**Macaca fascicularis IAH1 (Isoamyl acetate-hydrolyzing esterase 1 homolog)**

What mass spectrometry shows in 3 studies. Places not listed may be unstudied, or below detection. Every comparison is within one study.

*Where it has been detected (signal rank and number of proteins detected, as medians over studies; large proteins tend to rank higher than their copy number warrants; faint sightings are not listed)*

  liver [rank 1000 of 4300 (1 study)]
  spinal cord [rank 1300 of 5200 (1 study)]
  cerebral cortex [rank 1700 of 5300 (1 study)]

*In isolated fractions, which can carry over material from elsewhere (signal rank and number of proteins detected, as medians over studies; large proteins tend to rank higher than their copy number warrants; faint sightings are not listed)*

  cerebral cortex, synaptosomes [rank 1200 of 7900 (1 study)]